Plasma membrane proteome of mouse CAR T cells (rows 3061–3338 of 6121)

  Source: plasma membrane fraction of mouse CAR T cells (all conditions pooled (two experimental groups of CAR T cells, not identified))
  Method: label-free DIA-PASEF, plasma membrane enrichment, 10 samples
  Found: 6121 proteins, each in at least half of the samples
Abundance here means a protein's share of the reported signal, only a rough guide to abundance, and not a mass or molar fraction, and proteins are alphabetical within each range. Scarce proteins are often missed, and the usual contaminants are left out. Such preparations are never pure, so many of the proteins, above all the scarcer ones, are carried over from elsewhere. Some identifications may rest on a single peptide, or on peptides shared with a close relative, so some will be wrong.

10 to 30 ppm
{"gene": "Acin1", "protein": "Apoptotic chromatin condensation inducer in the nucleus", "known_location": "nucleus and nucleoplasm"}
{"gene": "Adam9", "protein": "Disintegrin and metalloproteinase domain-containing protein 9", "known_location": "cell membrane"}
{"gene": "Adgrg1", "protein": "Adhesion G-protein coupled receptor G1", "known_location": "cell membrane and secreted"}
{"gene": "Ado", "protein": "2-aminoethanethiol dioxygenase", "known_location": ""}
{"gene": "Arfgap1", "protein": "ADP-ribosylation factor GTPase-activating protein 1", "known_location": "cytoplasm and Golgi"}
{"gene": "Atg4b", "protein": "Cysteine protease ATG4B", "known_location": "cytoplasm and cytosol"}
{"gene": "Bag5", "protein": "BAG family molecular chaperone regulator 5", "known_location": ""}
{"gene": "Bcs1l", "protein": "Mitochondrial chaperone BCS1", "known_location": "mitochondrion"}
{"gene": "Bin1", "protein": "Myc box-dependent-interacting protein 1", "known_location": "nucleus and cytoplasm"}
{"gene": "Birc2", "protein": "Baculoviral IAP repeat-containing protein 2", "known_location": "cytoplasm and nucleus"}
{"gene": "Bop1", "protein": "Ribosome biogenesis protein BOP1", "known_location": "nucleus and nucleolus"}
{"gene": "Btd", "protein": "Biotinidase", "known_location": "secreted and extracellular space"}
{"gene": "Bub1b", "protein": "Mitotic checkpoint serine/threonine-protein kinase BUB1 beta", "known_location": "cytoplasm and nucleus"}
{"gene": "Bysl", "protein": "Bystin", "known_location": "cytoplasm and nucleus"}
{"gene": "Calhm6", "protein": "Calcium homeostasis modulator protein 6", "known_location": "cell membrane"}
{"gene": "Capg", "protein": "Macrophage-capping protein", "known_location": "nucleus and cytoplasm"}
{"gene": "Cdc23", "protein": "Cell division cycle protein 23 homolog", "known_location": ""}
{"gene": "Cdc5l", "protein": "Cell division cycle 5-like protein", "known_location": "nucleus and cytoplasm"}
{"gene": "Cdon", "protein": "Cell adhesion molecule-related/down-regulated by oncogenes", "known_location": "cell membrane"}
{"gene": "Cdv3", "protein": "Protein CDV3", "known_location": "cytoplasm"}
{"gene": "Cfdp1", "protein": "Craniofacial development protein 1", "known_location": "chromosome and centromere"}
{"gene": "Chmp6", "protein": "Charged multivesicular body protein 6", "known_location": "endomembrane system and endosome membrane"}
{"gene": "Cit", "protein": "Citron Rho-interacting kinase", "known_location": "cytoplasm"}
{"gene": "Clp1", "protein": "Polyribonucleotide 5'-hydroxyl-kinase Clp1", "known_location": "nucleus"}
{"gene": "Cltb", "protein": "Clathrin light chain B", "known_location": "cytoplasmic vesicle membrane and membrane"}
{"gene": "Cmip", "protein": "C-Maf-inducing protein", "known_location": "nucleus and cytoplasm"}
{"gene": "Cmtm6", "protein": "CKLF-like MARVEL transmembrane domain-containing protein 6", "known_location": "cell membrane and early endosome membrane"}
{"gene": "Coasy", "protein": "Bifunctional coenzyme A synthase", "known_location": "cytoplasm and mitochondrion"}
{"gene": "Cops4", "protein": "COP9 signalosome complex subunit 4", "known_location": "cytoplasm and nucleus"}
{"gene": "Coq4", "protein": "Ubiquinone biosynthesis protein COQ4 homolog, mitochondrial", "known_location": "mitochondrion"}
{"gene": "Csnk1a1", "protein": "Casein kinase I isoform alpha", "known_location": "cytoplasm and cytoskeleton"}
{"gene": "Csnk2b", "protein": "Casein kinase II subunit beta", "known_location": "nucleus"}
{"gene": "Cst7", "protein": "Cystatin-F", "known_location": "secreted"}
{"gene": "Cstf3", "protein": "Cleavage stimulation factor subunit 3", "known_location": "nucleus"}
{"gene": "Ctps2", "protein": "CTP synthase 2", "known_location": ""}
{"gene": "Ctu2", "protein": "Cytoplasmic tRNA 2-thiolation protein 2", "known_location": "cytoplasm"}
{"gene": "Cutc", "protein": "Copper homeostasis protein cutC homolog", "known_location": "cytoplasm and nucleus"}
{"gene": "Cxcr3", "protein": "C-X-C chemokine receptor type 3", "known_location": "cell membrane"}
{"gene": "Dcaf5", "protein": "DDB1- and CUL4-associated factor 5", "known_location": ""}
{"gene": "Dcaf7", "protein": "DDB1- and CUL4-associated factor 7", "known_location": "cytoplasm and nucleus"}
{"gene": "Dennd1b", "protein": "DENN domain-containing protein 1B", "known_location": "cytoplasm and cytosol"}
{"gene": "Dennd4b", "protein": "DENN domain-containing protein 4B", "known_location": "Golgi"}
{"gene": "Dgcr8", "protein": "Microprocessor complex subunit DGCR8", "known_location": "nucleus and nucleolus"}
{"gene": "Dguok", "protein": "Deoxyguanosine kinase, mitochondrial", "known_location": "mitochondrion and cytoplasm"}
{"gene": "Dhx29", "protein": "ATP-dependent RNA helicase DHX29", "known_location": "cytoplasm"}
{"gene": "Dicer1", "protein": "Endoribonuclease Dicer", "known_location": "cytoplasm"}
{"gene": "Dis3", "protein": "Exosome complex exonuclease RRP44", "known_location": "cytoplasm and nucleus"}
{"gene": "Dna2", "protein": "DNA replication ATP-dependent helicase/nuclease DNA2", "known_location": "nucleus and mitochondrion"}
{"gene": "Dnaja3", "protein": "DnaJ homolog subfamily A member 3, mitochondrial", "known_location": "mitochondrion and cytoplasm"}
{"gene": "Dnajb6/Dnajb7", "protein": "DnaJ homolog subfamily B member 6", "known_location": "cytoplasm and perinuclear region"}
{"gene": "Dpagt1", "protein": "UDP-N-acetylglucosamine--dolichyl-phosphate N-acetylglucosaminephosphotransferase", "known_location": "endoplasmic reticulum"}
{"gene": "Dpp9", "protein": "Dipeptidyl peptidase 9", "known_location": "cytoplasm and cytosol"}
{"gene": "Dyrk1b", "protein": "Dual specificity tyrosine-phosphorylation-regulated kinase 1B", "known_location": "nucleus and nucleolus"}
{"gene": "Eea1", "protein": "Early endosome antigen 1", "known_location": "cytoplasm and early endosome membrane"}
{"gene": "Eefsec", "protein": "Selenocysteine-specific elongation factor", "known_location": "cytoplasm and nucleus"}
{"gene": "Efl1", "protein": "Elongation factor-like GTPase 1", "known_location": ""}
{"gene": "Efnb2", "protein": "Ephrin-B2", "known_location": "cell membrane and cell junction"}
{"gene": "Elp3", "protein": "Elongator complex protein 3", "known_location": "cytoplasm and nucleus"}
{"gene": "Emc10", "protein": "ER membrane protein complex subunit 10", "known_location": "secreted and endoplasmic reticulum"}
{"gene": "Emg1", "protein": "Ribosomal RNA small subunit methyltransferase NEP1", "known_location": "nucleus and nucleolus"}
{"gene": "ENSEMBL:ENSBTAP00000038253", "protein": "", "known_location": ""}
{"gene": "ENSEMBL:ENSBTAP00000038329", "protein": "", "known_location": ""}
{"gene": "Ercc6l", "protein": "DNA excision repair protein ERCC-6-like", "known_location": "chromosome and centromere"}
{"gene": "Erlin2", "protein": "Erlin-2", "known_location": "endoplasmic reticulum"}
{"gene": "Exoc4", "protein": "Exocyst complex component 4", "known_location": "midbody and midbody ring"}
{"gene": "Exoc5", "protein": "Exocyst complex component 5", "known_location": "cytoplasm and midbody"}
{"gene": "Fads2", "protein": "Acyl-CoA 6-desaturase", "known_location": "endoplasmic reticulum"}
{"gene": "Fars2", "protein": "Phenylalanine--tRNA ligase, mitochondrial", "known_location": "mitochondrion"}
{"gene": "Fbxo6", "protein": "F-box only protein 6", "known_location": "cytoplasm"}
{"gene": "Fndc3a", "protein": "Fibronectin type-III domain-containing protein 3A", "known_location": "Golgi"}
{"gene": "Fundc2", "protein": "FUN14 domain-containing protein 2", "known_location": "mitochondrion and nucleus"}
{"gene": "Fzd7", "protein": "Frizzled-7", "known_location": "cell membrane and endosome membrane"}
{"gene": "Galk2", "protein": "N-acetylgalactosamine kinase", "known_location": ""}
{"gene": "Galnt12", "protein": "Polypeptide N-acetylgalactosaminyltransferase 12", "known_location": "Golgi"}
{"gene": "Gcsh", "protein": "Glycine cleavage system H protein, mitochondrial", "known_location": "mitochondrion"}
{"gene": "Ggct", "protein": "Gamma-glutamylcyclotransferase", "known_location": ""}
{"gene": "Gigyf2", "protein": "GRB10-interacting GYF protein 2", "known_location": ""}
{"gene": "Glmp", "protein": "Glycosylated lysosomal membrane protein", "known_location": "lysosome"}
{"gene": "Glrx", "protein": "Glutaredoxin-1", "known_location": "cytoplasm"}
{"gene": "Glrx2", "protein": "Glutaredoxin-2, mitochondrial", "known_location": "mitochondrion and nucleus"}
{"gene": "Gng12", "protein": "Guanine nucleotide-binding protein G(I)/G(S)/G(O) subunit gamma-12", "known_location": "cell membrane"}
{"gene": "Gns", "protein": "N-acetylglucosamine-6-sulfatase", "known_location": "lysosome"}
{"gene": "Gosr2", "protein": "Golgi SNAP receptor complex member 2", "known_location": "Golgi and endoplasmic reticulum"}
{"gene": "Gpaa1", "protein": "GPI-anchor transamidase component GPAA1", "known_location": "endoplasmic reticulum"}
{"gene": "Gpam", "protein": "Glycerol-3-phosphate acyltransferase 1, mitochondrial", "known_location": "mitochondrion"}
{"gene": "Gphn", "protein": "Gephyrin", "known_location": "postsynaptic cell membrane and cell membrane"}
{"gene": "Gpr107", "protein": "Protein GPR107", "known_location": "cell membrane and Golgi"}
{"gene": "Gpr108", "protein": "Protein GPR108", "known_location": "Golgi"}
{"gene": "Gpr87", "protein": "G-protein coupled receptor 87", "known_location": "cell membrane"}
{"gene": "Hal", "protein": "Histidine ammonia-lyase", "known_location": ""}
{"gene": "Haus7", "protein": "HAUS augmin-like complex subunit 7", "known_location": "cytoplasm and cytoskeleton"}
{"gene": "Heatr6", "protein": "HEAT repeat-containing protein 6", "known_location": ""}
{"gene": "Hgh1", "protein": "Protein HGH1 homolog", "known_location": ""}
{"gene": "Hmgcr", "protein": "3-hydroxy-3-methylglutaryl-coenzyme A reductase", "known_location": "endoplasmic reticulum and peroxisome"}
{"gene": "Hsdl1", "protein": "Inactive hydroxysteroid dehydrogenase-like protein 1", "known_location": "mitochondrion"}
{"gene": "Igbp1", "protein": "Immunoglobulin-binding protein 1", "known_location": "cytoplasm"}
{"gene": "Igf2bp3", "protein": "Insulin-like growth factor 2 mRNA-binding protein 3", "known_location": "nucleus and cytoplasm"}
{"gene": "Il12rb2", "protein": "Interleukin-12 receptor subunit beta-2", "known_location": "membrane"}
{"gene": "Il2", "protein": "Interleukin-2", "known_location": "secreted"}
{"gene": "Ints5", "protein": "Integrator complex subunit 5", "known_location": "nucleus and cytoplasm"}
{"gene": "Irf2bp2", "protein": "Interferon regulatory factor 2-binding protein 2", "known_location": "cytoplasm and nucleus"}
{"gene": "Isoc2b", "protein": "Isochorismatase domain-containing protein 2B", "known_location": "cytoplasm and nucleus"}
{"gene": "Ist1", "protein": "IST1 homolog", "known_location": "cytoplasmic vesicle and cytoplasm"}
{"gene": "Itgam", "protein": "Integrin alpha-M", "known_location": "cell membrane and membrane raft"}
{"gene": "Itpa", "protein": "Inosine triphosphate pyrophosphatase", "known_location": "cytoplasm"}
{"gene": "Itpk1", "protein": "Inositol-tetrakisphosphate 1-kinase", "known_location": ""}
{"gene": "Itpr2", "protein": "Inositol 1,4,5-trisphosphate-gated calcium channel ITPR2", "known_location": "endoplasmic reticulum and cytoplasmic vesicle"}
{"gene": "Iws1", "protein": "Protein IWS1 homolog", "known_location": "nucleus"}
{"gene": "Kcnab2", "protein": "Voltage-gated potassium channel subunit beta-2", "known_location": "cytoplasm and membrane"}
{"gene": "Kdm3a", "protein": "Lysine-specific demethylase 3A", "known_location": "cytoplasm and nucleus"}
{"gene": "Kiaa1328", "protein": "Protein hinderin", "known_location": ""}
{"gene": "Krit1", "protein": "Krev interaction trapped protein 1", "known_location": "cytoplasm and cytoskeleton"}
{"gene": "Lmln", "protein": "Leishmanolysin-like peptidase", "known_location": "cytoplasm and lipid droplet"}
{"gene": "Lsm4", "protein": "U6 snRNA-associated Sm-like protein LSm4", "known_location": "nucleus"}
{"gene": "Ltv1", "protein": "Protein LTV1 homolog", "known_location": ""}
{"gene": "Maged1", "protein": "Melanoma-associated antigen D1", "known_location": "nucleus and cytoplasm"}
{"gene": "Map1s", "protein": "Microtubule-associated protein 1S", "known_location": "nucleus and cytoplasm"}
{"gene": "Map3k5", "protein": "Mitogen-activated protein kinase kinase kinase 5", "known_location": "cytoplasm and endoplasmic reticulum"}
{"gene": "Mapk14", "protein": "Mitogen-activated protein kinase 14", "known_location": "cytoplasm and nucleus"}
{"gene": "Mapkapk2", "protein": "MAP kinase-activated protein kinase 2", "known_location": "cytoplasm and nucleus"}
{"gene": "Marcks", "protein": "Myristoylated alanine-rich C-kinase substrate", "known_location": "cell membrane and cytoplasm"}
{"gene": "Mat2b", "protein": "Methionine adenosyltransferase 2 subunit beta", "known_location": ""}
{"gene": "Mettl9", "protein": "Protein-L-histidine N-pros-methyltransferase", "known_location": "endoplasmic reticulum and mitochondrion"}
{"gene": "Mgat1", "protein": "Alpha-1,3-mannosyl-glycoprotein 2-beta-N-acetylglucosaminyltransferase", "known_location": "Golgi and cytoplasm"}
{"gene": "Mgat5", "protein": "Alpha-1,6-mannosylglycoprotein 6-beta-N-acetylglucosaminyltransferase A", "known_location": "Golgi and perikaryon"}
{"gene": "Mief1", "protein": "Mitochondrial dynamics protein MID51", "known_location": "mitochondrion"}
{"gene": "Mlkl", "protein": "Mixed lineage kinase domain-like protein", "known_location": "cytoplasm and cell membrane"}
{"gene": "Mospd2", "protein": "Motile sperm domain-containing protein 2", "known_location": "endoplasmic reticulum"}
{"gene": "Moxd1", "protein": "DBH-like monooxygenase protein 1", "known_location": "endoplasmic reticulum"}
{"gene": "Mphosph10", "protein": "U3 small nucleolar ribonucleoprotein protein MPP10", "known_location": "nucleus and nucleolus"}
{"gene": "Mpst", "protein": "3-mercaptopyruvate sulfurtransferase", "known_location": "cytoplasm and mitochondrion"}
{"gene": "Mrpl14", "protein": "Large ribosomal subunit protein uL14m", "known_location": "mitochondrion"}
{"gene": "Mrpl20", "protein": "Large ribosomal subunit protein bL20m", "known_location": "mitochondrion"}
{"gene": "Mrpl4", "protein": "Large ribosomal subunit protein uL4m", "known_location": "mitochondrion"}
{"gene": "Mrps14", "protein": "Small ribosomal subunit protein uS14m", "known_location": "mitochondrion"}
{"gene": "Mrps7", "protein": "Small ribosomal subunit protein uS7m", "known_location": "mitochondrion"}
{"gene": "Mtfr1l", "protein": "Mitochondrial fission regulator 1-like", "known_location": "mitochondrion"}
{"gene": "Mtor", "protein": "Serine/threonine-protein kinase mTOR", "known_location": "lysosome and endoplasmic reticulum"}
{"gene": "Myef2", "protein": "Myelin expression factor 2", "known_location": "nucleus"}
{"gene": "Ncoa3", "protein": "Nuclear receptor coactivator 3", "known_location": "cytoplasm and nucleus"}
{"gene": "Ncor1", "protein": "Nuclear receptor corepressor 1", "known_location": "nucleus"}
{"gene": "Ndufaf3", "protein": "NADH dehydrogenase [ubiquinone] 1 alpha subcomplex assembly factor 3", "known_location": "nucleus and mitochondrion"}
{"gene": "Ndufc2", "protein": "NADH dehydrogenase [ubiquinone] 1 subunit C2", "known_location": "mitochondrion"}
{"gene": "Ndufs8", "protein": "NADH dehydrogenase [ubiquinone] iron-sulfur protein 8, mitochondrial", "known_location": "mitochondrion"}
{"gene": "Nek7", "protein": "Serine/threonine-protein kinase Nek7", "known_location": "nucleus and cytoplasm"}
{"gene": "Nemf", "protein": "Ribosome quality control complex subunit NEMF", "known_location": "cytoplasm and cytosol"}
{"gene": "Nip7", "protein": "60S ribosome subunit biogenesis protein NIP7 homolog", "known_location": "nucleus and nucleolus"}
{"gene": "Nipsnap2", "protein": "Protein NipSnap homolog 2", "known_location": "mitochondrion and cytoplasm"}
{"gene": "Nmd3", "protein": "60S ribosomal export protein NMD3", "known_location": "cytoplasm and nucleus"}
{"gene": "Nme3", "protein": "Nucleoside diphosphate kinase 3", "known_location": "mitochondrion and cytoplasm"}
{"gene": "Nmral1", "protein": "NmrA-like family domain-containing protein 1", "known_location": "cytoplasm and perinuclear region"}
{"gene": "Nr3c1", "protein": "Glucocorticoid receptor", "known_location": "cytoplasm and nucleus"}
{"gene": "Nsfl1c", "protein": "NSFL1 cofactor p47", "known_location": "nucleus and Golgi"}
{"gene": "Nt5c3a", "protein": "Cytosolic 5'-nucleotidase 3A", "known_location": "cytoplasm"}
{"gene": "Ntmt1", "protein": "N-terminal Xaa-Pro-Lys N-methyltransferase 1", "known_location": "nucleus"}
{"gene": "Nudcd1", "protein": "NudC domain-containing protein 1", "known_location": "cytoplasm and nucleus"}
{"gene": "Nudt19", "protein": "Acyl-coenzyme A diphosphatase NUDT19", "known_location": "peroxisome"}
{"gene": "Nxf1", "protein": "Nuclear RNA export factor 1", "known_location": "nucleus and nucleoplasm"}
{"gene": "Ogfod3", "protein": "2-oxoglutarate and iron-dependent oxygenase domain-containing protein 3", "known_location": "membrane"}
{"gene": "Ormdl1", "protein": "ORM1-like protein 1", "known_location": "endoplasmic reticulum"}
{"gene": "Otulinl", "protein": "Inactive ubiquitin thioesterase OTULINL", "known_location": "cytoplasm and endoplasmic reticulum"}
{"gene": "Ovca2", "protein": "Esterase OVCA2", "known_location": ""}
{"gene": "Oxnad1", "protein": "Oxidoreductase NAD-binding domain-containing protein 1", "known_location": ""}
{"gene": "P04213", "protein": "T-cell receptor beta chain V region C5", "known_location": ""}
{"gene": "P3h1", "protein": "Prolyl 3-hydroxylase 1", "known_location": "endoplasmic reticulum and secreted"}
{"gene": "Patz1", "protein": "POZ (BTB) and AT hook-containing zinc finger 1", "known_location": "nucleus"}
{"gene": "Pcnt", "protein": "Pericentrin", "known_location": "cytoplasm and cytoskeleton"}
{"gene": "Pef1", "protein": "Peflin", "known_location": "cytoplasm and endoplasmic reticulum"}
{"gene": "Pes1", "protein": "Pescadillo homolog", "known_location": "nucleus and nucleolus"}
{"gene": "Pfdn2", "protein": "Prefoldin subunit 2", "known_location": "nucleus and cytoplasm"}
{"gene": "Pgp", "protein": "Glycerol-3-phosphate phosphatase", "known_location": ""}
{"gene": "Pigk", "protein": "GPI-anchor transamidase", "known_location": "endoplasmic reticulum"}
{"gene": "Pik3cg", "protein": "Phosphatidylinositol 4,5-bisphosphate 3-kinase catalytic subunit gamma isoform", "known_location": "cytoplasm and cell membrane"}
{"gene": "Pip5k1c", "protein": "Phosphatidylinositol 4-phosphate 5-kinase type-1 gamma", "known_location": "cell membrane and endomembrane system"}
{"gene": "Pitpnb", "protein": "Phosphatidylinositol transfer protein beta isoform", "known_location": "Golgi and endoplasmic reticulum"}
{"gene": "Plpbp", "protein": "Pyridoxal phosphate homeostasis protein", "known_location": ""}
{"gene": "Plscr3", "protein": "Phospholipid scramblase 3", "known_location": "mitochondrion and nucleus"}
{"gene": "Plxnc1", "protein": "Plexin-C1", "known_location": "membrane"}
{"gene": "Pnn", "protein": "Pinin", "known_location": "nucleus and cell junction"}
{"gene": "Pold2", "protein": "DNA polymerase delta subunit 2", "known_location": "nucleus"}
{"gene": "Ppih", "protein": "Peptidyl-prolyl cis-trans isomerase H", "known_location": "nucleus and cytoplasm"}
{"gene": "Ppil1", "protein": "Peptidyl-prolyl cis-trans isomerase-like 1", "known_location": "nucleus"}
{"gene": "Ppm1h", "protein": "Protein phosphatase 1H", "known_location": "nucleus and cytoplasm"}
{"gene": "Ppp2ca", "protein": "Serine/threonine-protein phosphatase 2A catalytic subunit alpha isoform", "known_location": "cytoplasm and nucleus"}
{"gene": "Ppp2r5a", "protein": "Serine/threonine-protein phosphatase 2A 56 kDa regulatory subunit alpha isoform", "known_location": "cytoplasm and nucleus"}
{"gene": "Prpf38a", "protein": "Pre-mRNA-splicing factor 38A", "known_location": "nucleus"}
{"gene": "Prpf40a", "protein": "Pre-mRNA-processing factor 40 homolog A", "known_location": "nucleus"}
{"gene": "Psenen", "protein": "Gamma-secretase subunit PEN-2", "known_location": "endoplasmic reticulum and Golgi"}
{"gene": "Psmb4", "protein": "Proteasome subunit beta type-4", "known_location": "cytoplasm and nucleus"}
{"gene": "Psmd4", "protein": "26S proteasome non-ATPase regulatory subunit 4", "known_location": ""}
{"gene": "Ptger4", "protein": "Prostaglandin E2 receptor EP4 subtype", "known_location": "cell membrane"}
{"gene": "Ptpn11", "protein": "Tyrosine-protein phosphatase non-receptor type 11", "known_location": "cytoplasm"}
{"gene": "Pus7l", "protein": "Pseudouridylate synthase PUS7L", "known_location": ""}
{"gene": "Qrsl1", "protein": "Glutamyl-tRNA(Gln) amidotransferase subunit A, mitochondrial", "known_location": "mitochondrion"}
{"gene": "Rab19", "protein": "Ras-related protein Rab-19", "known_location": "cell membrane"}
{"gene": "Rab33b", "protein": "Ras-related protein Rab-33B", "known_location": "Golgi and preautophagosomal structure membrane"}
{"gene": "Rab43", "protein": "Ras-related protein Rab-43", "known_location": "cytoplasmic vesicle and phagosome"}
{"gene": "Rab6b", "protein": "Ras-related protein Rab-6B", "known_location": "Golgi and endoplasmic reticulum"}
{"gene": "Rabep1", "protein": "Rab GTPase-binding effector protein 1", "known_location": "cytoplasm and early endosome"}
{"gene": "Rabif", "protein": "Guanine nucleotide exchange factor MSS4", "known_location": ""}
{"gene": "Ranbp9", "protein": "Ran-binding protein 9", "known_location": "cytoplasm and cell membrane"}
{"gene": "Rasgrp2", "protein": "RAS guanyl-releasing protein 2", "known_location": "cytoplasm and cytosol"}
{"gene": "Rassf2", "protein": "Ras association domain-containing protein 2", "known_location": "nucleus and cytoplasm"}
{"gene": "Rbm10", "protein": "RNA-binding protein 10", "known_location": "nucleus"}
{"gene": "Rfc3", "protein": "Replication factor C subunit 3", "known_location": "nucleus"}
{"gene": "Rgs14", "protein": "Regulator of G-protein signaling 14", "known_location": "nucleus and pml body"}
{"gene": "Rhot2", "protein": "Mitochondrial Rho GTPase 2", "known_location": "mitochondrion"}
{"gene": "Riok1", "protein": "Serine/threonine-protein kinase RIO1", "known_location": "cytoplasm and cytosol"}
{"gene": "Rpa2", "protein": "Replication protein A 32 kDa subunit", "known_location": "nucleus and pml body"}
{"gene": "Rpl21", "protein": "Large ribosomal subunit protein eL21", "known_location": "cytoplasm and cytosol"}
{"gene": "Rpl36", "protein": "Large ribosomal subunit protein eL36", "known_location": "cytoplasm and cytosol"}
{"gene": "Rusf1", "protein": "RUS family member 1", "known_location": "membrane"}
{"gene": "Sap18", "protein": "Histone deacetylase complex subunit SAP18", "known_location": "nucleus and cytoplasm"}
{"gene": "Sart3", "protein": "Spliceosome associated factor 3, U4/U6 recycling protein", "known_location": "nucleus and nucleoplasm"}
{"gene": "Sigmar1", "protein": "Sigma non-opioid intracellular receptor 1", "known_location": "nucleus and cytoplasmic vesicle"}
{"gene": "Sik3", "protein": "Serine/threonine-protein kinase SIK3", "known_location": "cytoplasm"}
{"gene": "Skic3", "protein": "Superkiller complex protein 3", "known_location": "cytoplasm and nucleus"}
{"gene": "Slc1a3", "protein": "Excitatory amino acid transporter 1", "known_location": "cell membrane"}
{"gene": "Slc27a4", "protein": "Long-chain fatty acid transport protein 4", "known_location": "endoplasmic reticulum"}
{"gene": "Slc4a11", "protein": "Solute carrier family 4 member 11", "known_location": "cell membrane and basolateral cell membrane"}
{"gene": "Smarcc1", "protein": "SWI/SNF complex subunit SMARCC1", "known_location": "nucleus and cytoplasm"}
{"gene": "Smim12", "protein": "Small integral membrane protein 12", "known_location": "membrane"}
{"gene": "Smim8", "protein": "Small integral membrane protein 8", "known_location": "membrane"}
{"gene": "Snrpc", "protein": "U1 small nuclear ribonucleoprotein C", "known_location": "nucleus"}
{"gene": "Snx2", "protein": "Sorting nexin-2", "known_location": "early endosome membrane and cell projection"}
{"gene": "Soat1", "protein": "Sterol O-acyltransferase 1", "known_location": "endoplasmic reticulum"}
{"gene": "Son", "protein": "Protein SON", "known_location": "nucleus"}
{"gene": "Spag9", "protein": "C-Jun-amino-terminal kinase-interacting protein 4", "known_location": "cytoplasm and perinuclear region"}
{"gene": "Spc25", "protein": "Kinetochore protein Spc25", "known_location": "nucleus and chromosome"}
{"gene": "Spint2", "protein": "Kunitz-type protease inhibitor 2", "known_location": "cell membrane and cytoplasm"}
{"gene": "Srpk1", "protein": "SRSF protein kinase 1", "known_location": "cytoplasm and nucleus"}
{"gene": "Stag1", "protein": "Cohesin subunit SA-1", "known_location": "nucleus and chromosome"}
{"gene": "Stam2", "protein": "Signal transducing adapter molecule 2", "known_location": "cytoplasm and early endosome membrane"}
{"gene": "Stk10", "protein": "Serine/threonine-protein kinase 10", "known_location": "cell membrane"}
{"gene": "Stmn1", "protein": "Stathmin", "known_location": "cytoplasm and cytoskeleton"}
{"gene": "Stx16", "protein": "Syntaxin-16", "known_location": "Golgi"}
{"gene": "Sumf1", "protein": "Formylglycine-generating enzyme", "known_location": "endoplasmic reticulum"}
{"gene": "Tacc3", "protein": "Transforming acidic coiled-coil-containing protein 3", "known_location": "cytoplasm and cytoskeleton"}
{"gene": "Tbc1d10a", "protein": "TBC1 domain family member 10A", "known_location": "cell projection and microvillus"}
{"gene": "Telo2", "protein": "Telomere length regulation protein TEL2 homolog", "known_location": "cytoplasm and membrane"}
{"gene": "Tgs1", "protein": "Trimethylguanosine synthase", "known_location": "cytoplasm and nucleus"}
{"gene": "Thbs4", "protein": "Thrombospondin-4", "known_location": "endoplasmic reticulum and sarcoplasmic reticulum"}
{"gene": "Thop1", "protein": "Thimet oligopeptidase", "known_location": "cytoplasm"}
{"gene": "Timm13", "protein": "Mitochondrial import inner membrane translocase subunit Tim13", "known_location": "mitochondrion"}
{"gene": "Tiprl", "protein": "TIP41-like protein", "known_location": "cytoplasm"}
{"gene": "Tlr6", "protein": "Toll-like receptor 6", "known_location": "cell membrane and cytoplasmic vesicle"}
{"gene": "Tmem11", "protein": "Transmembrane protein 11, mitochondrial", "known_location": "mitochondrion"}
{"gene": "Tmem154", "protein": "Transmembrane protein 154", "known_location": "membrane"}
{"gene": "Tmem192", "protein": "Transmembrane protein 192", "known_location": "lysosome and late endosome"}
{"gene": "Tmem254", "protein": "Transmembrane protein 254", "known_location": "membrane"}
{"gene": "Tmem259", "protein": "Membralin", "known_location": "endoplasmic reticulum"}
{"gene": "Tmem41b", "protein": "Transmembrane protein 41B", "known_location": "endoplasmic reticulum and endomembrane system"}
{"gene": "Tmem68", "protein": "DGAT1/2-independent enzyme synthesizing storage lipids", "known_location": "endoplasmic reticulum"}
{"gene": "Tnfsf8", "protein": "Tumor necrosis factor ligand superfamily member 8", "known_location": "membrane"}
{"gene": "Tnk2", "protein": "Activated CDC42 kinase 1", "known_location": "cell membrane and nucleus"}
{"gene": "Top1", "protein": "DNA topoisomerase 1", "known_location": "nucleus and nucleolus"}
{"gene": "Tor3a", "protein": "Torsin-3A", "known_location": "cytoplasm and endoplasmic reticulum"}
{"gene": "Tprg1l", "protein": "Tumor protein p63-regulated gene 1-like protein", "known_location": "cytoplasmic vesicle and secretory vesicle"}
{"gene": "Traf2", "protein": "TNF receptor-associated factor 2", "known_location": "cytoplasm"}
{"gene": "Traf3ip3", "protein": "TRAF3-interacting JNK-activating modulator", "known_location": "cell membrane and Golgi"}
{"gene": "Trappc11", "protein": "Trafficking protein particle complex subunit 11", "known_location": "Golgi"}
{"gene": "Trappc5", "protein": "Trafficking protein particle complex subunit 5", "known_location": "Golgi and endoplasmic reticulum"}
{"gene": "Trmu", "protein": "Mitochondrial tRNA-specific 2-thiouridylase 1", "known_location": "mitochondrion"}
{"gene": "Trpm7", "protein": "Transient receptor potential cation channel subfamily M member 7", "known_location": "cell membrane and cytoplasmic vesicle membrane"}
{"gene": "Ttc1", "protein": "Tetratricopeptide repeat protein 1", "known_location": ""}
{"gene": "Ube2q1", "protein": "Ubiquitin-conjugating enzyme E2 Q1", "known_location": "nucleus and cell projection"}
{"gene": "Ubiad1", "protein": "UbiA prenyltransferase domain-containing protein 1", "known_location": "endoplasmic reticulum and Golgi"}
{"gene": "Uqcc2", "protein": "Ubiquinol-cytochrome c reductase complex assembly factor 2", "known_location": "mitochondrion"}
{"gene": "Urgcp", "protein": "Up-regulator of cell proliferation", "known_location": "cytoplasm and nucleus"}
{"gene": "Use1", "protein": "Vesicle transport protein USE1", "known_location": "endoplasmic reticulum"}
{"gene": "Usp19", "protein": "Ubiquitin carboxyl-terminal hydrolase 19", "known_location": "endoplasmic reticulum"}
{"gene": "Utp6", "protein": "U3 small nucleolar RNA-associated protein 6 homolog", "known_location": "nucleus and nucleolus"}
{"gene": "Vbp1", "protein": "Prefoldin subunit 3", "known_location": "cytoplasm and nucleus"}
{"gene": "Vcl", "protein": "Vinculin", "known_location": "cell membrane and cell junction"}
{"gene": "Vkorc1l1", "protein": "Vitamin K epoxide reductase complex subunit 1-like protein 1", "known_location": "endoplasmic reticulum"}
{"gene": "Vps28", "protein": "Vacuolar protein sorting-associated protein 28 homolog", "known_location": "cell membrane and late endosome membrane"}
{"gene": "Vps4a", "protein": "Vacuolar protein sorting-associated protein 4A", "known_location": "late endosome membrane and midbody"}
{"gene": "Vrk1", "protein": "Serine/threonine-protein kinase VRK1", "known_location": "nucleus and cytoplasm"}